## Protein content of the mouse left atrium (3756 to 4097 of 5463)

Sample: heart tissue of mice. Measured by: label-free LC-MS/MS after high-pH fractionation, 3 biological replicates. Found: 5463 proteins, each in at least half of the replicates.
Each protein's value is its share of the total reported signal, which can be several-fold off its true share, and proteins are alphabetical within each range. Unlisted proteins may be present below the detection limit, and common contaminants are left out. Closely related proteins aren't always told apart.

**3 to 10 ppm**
Abca9 (ATP-binding cassette sub-family A member 9); Abcc4 (ATP-binding cassette sub-family C member 4); Abhd18 (Protein ABHD18); Actn3 (Alpha-actinin-3); Adam17 (Disintegrin and metalloproteinase domain-containing protein 17); Adam9 (a disintegrin and metallopeptidase domain 9 (meltrin gamma)); Adgrf5 (Adhesion G protein-coupled receptor F5); Adpgk (ADP-dependent glucokinase); Ago1 (Protein argonaute-1); Ahcyl2 (Putative adenosylhomocysteinase 3); Alkbh3 (alkB, alkylation repair homolog 3 (E. coli)); Alkbh7 (Alpha-ketoglutarate-dependent dioxygenase alkB homolog 7, mitochondrial); Amy2a5 (Pancreatic alpha-amylase 2a5).
Angptl2 (Angiopoietin-related protein 2); Ankrd13a (Ankyrin repeat domain-containing protein 13A); Ano6 (Anoctamin-6); Anxa8 (Annexin A8); App (Amyloid-beta precursor protein); Arhgap10 (Rho GTPase-activating protein 10); Arid1a (AT rich interactive domain 1A (SWI-like)); Arl2 (ADP-ribosylation factor-like protein 2); Arvcf (armadillo repeat gene deleted in velo-cardio-facial syndrome); Atg7 (Ubiquitin-like modifier-activating enzyme ATG7); Atp1b2 (Sodium/potassium-transporting ATPase subunit beta-2); Bax (Apoptosis regulator BAX); Bcas3 (breast carcinoma amplified sequence 3).
Bche (Cholinesterase); Bin1 (Myc box-dependent-interacting protein 1); Bod1 (Biorientation of chromosomes in cell division protein 1); Bud31 (Protein BUD31 homolog); C1qb (Complement C1q subcomponent subunit B); C1qc (Complement C1q subcomponent subunit C); C1ra/C1rb (Complement C1r-A subcomponent); Ca4 (Carbonic anhydrase 4); Cacna1c (calcium channel, voltage-dependent, L type, alpha 1C subunit); Camlg (Guided entry of tail-anchored proteins factor CAMLG); Casp3 (Caspase-3); Casp8 (Caspase-8); Casz1 (castor zinc finger 1).
Cbx1 (Chromobox protein homolog 1); Cbx5 (Chromobox protein homolog 5); Cc2d1b (Coiled-coil and C2 domain-containing protein 1B); Ccz1 (Vacuolar fusion protein CCZ1 homolog); Cd38 (ADP-ribosyl cyclase/cyclic ADP-ribose hydrolase 1); Cdk4 (Cyclin-dependent kinase 4); Cdkn2aip (CDKN2A interacting protein); Cebpzos (Protein CEBPZOS); Cep170 (centrosomal protein 170); Ces1b (carboxylesterase 1B); Cgnl1 (Cingulin-like protein 1); Chchd5 (Coiled-coil-helix-coiled-coil-helix domain-containing protein 5); Cherp (calcium homeostasis endoplasmic reticulum protein).
Chid1 (chitinase domain containing 1); Chkb (Choline/ethanolamine kinase); Ciao2b (Cytosolic iron-sulfur assembly component 2B); Clip2 (CAP-Gly domain-containing linker protein 2); Cnn1 (Calponin-1); Cog2 (Conserved oligomeric Golgi complex subunit 2); Cog3 (component of oligomeric golgi complex 3); Col3a1 (Collagen alpha-1(III) chain); Commd10 (COMM domain-containing protein 10); Commd4 (COMM domain-containing protein 4); Commd5 (COMM domain containing 5); Commd6 (COMM domain-containing protein 6); Creb1 (Cyclic AMP-responsive element-binding protein 1).
Creld2 (Protein disulfide isomerase Creld2); Crybg3 (beta-gamma crystallin domain containing 3); Csdc2 (Cold shock domain-containing protein C2); Csf1r (Macrophage colony-stimulating factor 1 receptor); Ctcf (Transcriptional repressor CTCF); Ctnnbl1 (Beta-catenin-like protein 1); Ctsf (Cathepsin F); Cul9 (Cullin-9); Ddo (D-aspartate oxidase); Ddx39a (ATP-dependent RNA helicase DDX39A); Dhx36 (ATP-dependent DNA/RNA helicase DHX36); Diaph2 (diaphanous homolog 2 (Drosophila)); Dlgap4 (Disks large-associated protein 4).
Dmxl1 (Dmx-like 1); Dnajb12 (DnaJ homolog subfamily B member 12); Dnajb5 (DnaJ homolog subfamily B member 5); Dnajc30 (DnaJ homolog subfamily C member 30, mitochondrial); Dnmt1 (DNA (cytosine-5)-methyltransferase 1); Dohh (Deoxyhypusine hydroxylase); Dok7 (docking protein 7); Dpm1 (Dolichol-phosphate mannosyltransferase subunit 1); Dpp7 (Dipeptidyl peptidase 2); Dtd2 (D-aminoacyl-tRNA deacylase 2); Dtx3l (E3 ubiquitin-protein ligase DTX3L); Eif2ak2 (Interferon-induced, double-stranded RNA-activated protein kinase); Eloa (Elongin-A).
Elp2 (Elongator complex protein 2); Emc10 (ER membrane protein complex subunit 10); Emc4 (ER membrane protein complex subunit 4); Emc6 (ER membrane protein complex subunit 6); Enpp3 (Ectonucleotide pyrophosphatase/phosphodiesterase family member 3); ENSMUSG00000050705 (RIKEN cDNA 2310061I04 gene); Extl2 (Exostosin-like 2); Fam185a (Protein FAM185A); Fam20b (Glycosaminoglycan xylosylkinase); Fam50a (Protein FAM50A); Farp1 (FERM, ARHGEF and pleckstrin domain-containing protein 1); Fbp2 (Fructose-1,6-bisphosphatase isozyme 2); Fcsk (L-fucose kinase).
Fer (Tyrosine-protein kinase Fer); Fryl (furry homolog-like (Drosophila)); Fuom (Fucose mutarotase); Fyn (Tyrosine-protein kinase Fyn); Galnt1 (Polypeptide N-acetylgalactosaminyltransferase 1); Gap43 (Neuromodulin); Gas1 (Growth arrest-specific protein 1); Gcsh (Glycine cleavage system H protein, mitochondrial); Get4 (Golgi to ER traffic protein 4 homolog); Ggcx (Vitamin K-dependent gamma-carboxylase); Gja5 (Gap junction alpha-5 protein); Gm2a (Ganglioside GM2 activator); Gnb4 (Guanine nucleotide-binding protein subunit beta-4).
Golga1 (Golgin subfamily A member 1); Golph3 (Golgi phosphoprotein 3); Gosr1 (Golgi SNAP receptor complex member 1); Gp1bb (glycoprotein Ib, beta polypeptide); Gpt2 (Alanine aminotransferase 2); Grk2 (adrenergic receptor kinase, beta 1); Gtf3c1 (General transcription factor 3C polypeptide 1); Gtf3c5 (General transcription factor 3C polypeptide 5); Gtpbp10 (GTP-binding protein 10); Gucy1b1 (Guanylate cyclase soluble subunit beta-1); H2az2/H2az1 (Histone H2A.V); Hdgfl3 (Hepatoma-derived growth factor-related protein 3); Hdhd5 (Haloacid dehalogenase-like hydrolase domain-containing 5).
Hectd3 (E3 ubiquitin-protein ligase HECTD3); Hmgcs2 (Hydroxymethylglutaryl-CoA synthase, mitochondrial); Hnrnph3 (heterogeneous nuclear ribonucleoprotein H3); Hpgd (15-hydroxyprostaglandin dehydrogenase [NAD(+)]); Idi1 (isopentenyl-diphosphate delta isomerase); Ifi204 (Interferon-activable protein 204); Ifi35 (Interferon-induced 35 kDa protein homolog); Ifit3 (Interferon-induced protein with tetratricopeptide repeats 3); Il6st (Interleukin-6 receptor subunit beta); Inpp4b (Type II inositol 3,4-bisphosphate 4-phosphatase); Ints7 (integrator complex subunit 7); Jam3 (Junctional adhesion molecule C); Jmjd7 (Bifunctional peptidase and (3S)-lysyl hydroxylase Jmjd7).
Kdm3b (Lysine-specific demethylase 3B); Khk (ketohexokinase); Kifbp (KIF-binding protein); Lactb (Serine beta-lactamase-like protein LACTB, mitochondrial); Lage3 (EKC/KEOPS complex subunit Lage3); Lemd2 (LEM domain-containing protein 2); Lgals3bp (Galectin-3-binding protein); Lgals9 (Galectin-9); Lipt1 (Lipoyl amidotransferase LIPT1, mitochondrial); Lrrc1 (leucine rich repeat containing 1); Lyrm1 (LYR motif-containing protein 1); Macroh2a1 (Core histone macro-H2A.1); Map1lc3b (Microtubule-associated protein 1 light chain 3 beta).
Mast2 (microtubule associated serine/threonine kinase 2); Me2 (NAD-dependent malic enzyme, mitochondrial); Mfap2 (Microfibrillar-associated protein 2); Mical1 ([F-actin]-monooxygenase MICAL1); Mindy1 (Ubiquitin carboxyl-terminal hydrolase MINDY-1); Mkl2 (MKL/myocardin-like 2); Mknk1 (MAP kinase-interacting serine/threonine kinase 1); Mlst8 (Target of rapamycin complex subunit LST8); Mob2 (MOB kinase activator 2); Mospd1 (Motile sperm domain-containing protein 1); Mov10 (Moloney leukemia virus 10); Mpdz (Multiple PDZ domain protein); Mrm1 (rRNA methyltransferase 1, mitochondrial).
Mrpl33 (Large ribosomal subunit protein bL33m); Mrpl42 (Large ribosomal subunit protein mL42); Mrpl51 (Large ribosomal subunit protein mL51); Mrps18c (Small ribosomal subunit protein bS18m); Mta1 (Metastasis-associated protein MTA1); Mthfd1l (Monofunctional C1-tetrahydrofolate synthase, mitochondrial); Mtrf1 (Peptide chain release factor 1, mitochondrial); Mustn1 (Musculoskeletal embryonic nuclear protein 1); Mxra7 (Matrix-remodeling-associated protein 7); Myd88 (Myeloid differentiation primary response protein MyD88); Myh10 (Myosin-10); Myh11 (myosin, heavy polypeptide 11, smooth muscle); Myl9 (Myosin regulatory light polypeptide 9).
Nbeal1 (neurobeachin like 1); Ndrg4 (Protein NDRG4); Necap2 (Adaptin ear-binding coat-associated protein 2); Nectin2 (Nectin-2); Nefm (neurofilament, medium polypeptide); Neo1 (Neogenin); Nipsnap3b (Protein NipSnap homolog 3B); Nop58 (Nucleolar protein 58); Nubp2 (Cytosolic Fe-S cluster assembly factor NUBP2); Nudt14 (nudix (nucleoside diphosphate linked moiety X)-type motif 14); Nudt16 (U8 snoRNA-decapping enzyme); Nudt5 (ADP-sugar pyrophosphatase); Nudt6 (nudix (nucleoside diphosphate linked moiety X)-type motif 6).
Numb (Protein numb homolog); Nup153 (Nuclear pore complex protein Nup153); Nup88 (Nuclear pore complex protein Nup88); Oard1 (ADP-ribose glycohydrolase OARD1); Osgepl1 (tRNA N6-adenosine threonylcarbamoyltransferase, mitochondrial); Pald1 (phosphatase domain containing, paladin 1); Papss1 (Bifunctional 3'-phosphoadenosine 5'-phosphosulfate synthase 1); Paqr9 (Membrane progesterone receptor epsilon); Pars2 (prolyl-tRNA synthetase (mitochondrial)(putative)); Pcm1 (Pericentriolar material 1 protein); Pcmtd1 (Protein-L-isoaspartate O-methyltransferase domain-containing protein 1); Pcsk1n (ProSAAS); Pcsk6 (proprotein convertase subtilisin/kexin type 6).
Pde1c (Dual specificity calcium/calmodulin-dependent 3',5'-cyclic nucleotide phosphodiesterase 1C); Pde2a (cGMP-dependent 3',5'-cyclic phosphodiesterase); Pdlim7 (PDZ and LIM domain protein 7); Pdpk1 (3-phosphoinositide-dependent protein kinase 1); Pdzd8 (PDZ domain-containing protein 8); Pex39 (Peroxisomal biogenesis factor 39); Pex5 (Peroxisomal targeting signal 1 receptor); Pfkfb1 (6-phosphofructo-2-kinase/fructose-2,6-bisphosphatase 1); Pi16 (Peptidase inhibitor 16); Pik3c3 (Phosphatidylinositol 3-kinase catalytic subunit type 3); Pja2 (E3 ubiquitin-protein ligase Praja-2); Plcd3 (1-phosphatidylinositol 4,5-bisphosphate phosphodiesterase delta-3); Plekha5 (pleckstrin homology domain containing, family A member 5).
Plekha6 (Pleckstrin homology domain-containing family A member 6); Plxdc2 (Plexin domain-containing protein 2); Plxna4 (Plexin-A4); Pml (Protein PML); Poglut1 (Protein O-glucosyltransferase 1); Polb (DNA polymerase beta); Polr2d (DNA-directed RNA polymerase II subunit RPB4); Polr2e (DNA-directed RNA polymerases I, II, and III subunit RPABC1); Ppfibp2 (Liprin-beta-2); Ppp1r8 (Nuclear inhibitor of protein phosphatase 1); Ppp2r5c (Serine/threonine-protein phosphatase 2A 56 kDa regulatory subunit gamma isoform); Ppp4r2 (protein phosphatase 4, regulatory subunit 2); Ppp4r3a (SMEK homolog 1, suppressor of mek1 (Dictyostelium)).
Prkacb (cAMP-dependent protein kinase catalytic subunit beta); Prkar2b (cAMP-dependent protein kinase type II-beta regulatory subunit); Prnp (Major prion protein); Prpf4 (U4/U6 small nuclear ribonucleoprotein Prp4); Psat1 (Phosphoserine aminotransferase); Psme4 (Proteasome activator complex subunit 4); Pter (N-acetyltaurine hydrolase); Ptk7 (Inactive tyrosine-protein kinase 7); Ptpra (Receptor-type tyrosine-protein phosphatase alpha); Ptrhd1 (Putative peptidyl-tRNA hydrolase PTRHD1); Pyhin1 (Pyrin and HIN domain-containing protein 1); Rab3ip (Rab-3A-interacting protein); Rab4a (Ras-related protein Rab-4A).
Rab4b (Ras-related protein Rab-4B); Rabggtb (Geranylgeranyl transferase type-2 subunit beta); Rad50 (RAD50 homolog (S. cerevisiae)); Rae1 (mRNA export factor); Rap1gap2 (Rap1 GTPase-activating protein 2); Rasa1 (RAS p21 protein activator 1); Rb1cc1 (RB1-inducible coiled-coil protein 1); Rbm10 (RNA-binding protein 10); Rbm12 (RNA-binding protein 12); Rcc1 (Regulator of chromosome condensation); Rdh11 (Retinol dehydrogenase 11); Rnf181 (E3 ubiquitin-protein ligase RNF181); Rpap3 (RNA polymerase II-associated protein 3).
Rpusd4 (Pseudouridylate synthase RPUSD4, mitochondrial); Rsl1d1 (Ribosomal L1 domain-containing protein 1); Rtn1 (Reticulon-1); S100a16 (Protein S100-A16); Samd4a (Protein Smaug homolog 1); Sardh (Sarcosine dehydrogenase, mitochondrial); Sbf1 (Myotubularin-related protein 5); Sec11a (Signal peptidase complex catalytic subunit SEC11A); Seh1l (Nucleoporin SEH1); Selenot (Thioredoxin reductase-like selenoprotein T); Serpine2 (Glia-derived nexin); Sfr1 (Swi5-dependent recombination DNA repair protein 1 homolog); Sh2b1 (SH2B adapter protein 1).
Sike1 (Suppressor of IKBKE 1); Skt (Sickle tail protein); Slc25a16 (Solute carrier family 25 member 16); Slc25a51 (solute carrier family 25, member 51); Slc38a10 (Solute carrier family 38 member 10); Slc39a7 (Zinc transporter SLC39A7); Slc9a1 (Sodium/hydrogen exchanger 1); Sltm (SAFB-like transcription modulator); Smad2 (Mothers against decapentaplegic homolog 2); Smap (Small acidic protein); Smarcd3 (SWI/SNF-related matrix-associated actin-dependent regulator of chromatin subfamily D member 3); Smc2 (Structural maintenance of chromosomes protein 2); Smim26 (predicted gene 561).
Smpd1 (Sphingomyelin phosphodiesterase); Smyd5 (Protein-lysine N-trimethyltransferase SMYD5); Snapin (SNARE-associated protein Snapin); Snrpb2 (U2 small nuclear ribonucleoprotein B''); Snx17 (Sorting nexin-17); Snx18 (sorting nexin 18); Son (Protein SON); Sparcl1 (SPARC-like protein 1); Ssu72 (RNA polymerase II subunit A C-terminal domain phosphatase SSU72); Stau2 (Double-stranded RNA-binding protein Staufen homolog 2); Stk3 (Serine/threonine-protein kinase 3); Strip2 (Striatin-interacting proteins 2); Sumo3 (Small ubiquitin-related modifier 3).
Svip (Small VCP/p97-interacting protein); Syn1 (Synapsin-1); Sypl1 (Synaptophysin-like protein 1); Taf15 (TAF15 RNA polymerase II, TATA box binding protein (TBP)-associated factor); Tap2 (Antigen peptide transporter 2); Tbc1d23 (TBC1 domain family member 23); Tbc1d5 (TBC1 domain family member 5); Tbc1d8b (TBC1 domain family member 8B); Tcp11l2 (T-complex protein 11-like protein 2); Tdrd3 (Tudor domain-containing protein 3); Tdrkh (Tudor and KH domain-containing protein); Tfeb (transcription factor EB); Thbs4 (Thrombospondin-4).
Tmed1 (Transmembrane emp24 domain-containing protein 1); Tmem141 (Transmembrane protein 141); Tmsb15l (thymosin beta 15b like); Tor1aip2 (Torsin-1A-interacting protein 2); Trafd1 (TRAF-type zinc finger domain-containing protein 1); Trappc10 (Trafficking protein particle complex subunit 10); Trappc12 (Trafficking protein particle complex subunit 12); Trappc9 (Trafficking protein particle complex subunit 9); Ttc39b (Tetratricopeptide repeat protein 39B); Tubb2a (Tubulin beta-2A chain); Txndc9 (Thioredoxin domain-containing protein 9); Ube2f (NEDD8-conjugating enzyme UBE2F); Ube4b (Ubiquitin conjugation factor E4 B).
Ubp1 (Upstream-binding protein 1); Ugt1a7 (UDP-glucuronosyltransferase 1A7); Uqcc3 (Ubiquinol-cytochrome-c reductase complex assembly factor 3); Vipas39 (Spermatogenesis-defective protein 39 homolog); Vps18 (Vacuolar protein sorting-associated protein 18 homolog); Vps51 (vacuolar protein sorting 51 homolog (S. cerevisiae)); Vps52 (Vacuolar protein sorting-associated protein 52 homolog); Vps53 (Vacuolar protein sorting-associated protein 53 homolog); Vwa1 (von Willebrand factor A domain-containing protein 1); Wdr11 (WD repeat domain 11); Wdr82 (WD repeat-containing protein 82); Wipf1 (WAS/WASL-interacting protein family member 1); Wipi2 (WD repeat domain phosphoinositide-interacting protein 2).
Wnk2 (WNK lysine deficient protein kinase 2); Xrcc6 (X-ray repair complementing defective repair in Chinese hamster cells 6); Zc3h14 (Zinc finger CCCH domain-containing protein 14); Zc3h7b (zinc finger CCCH type containing 7B).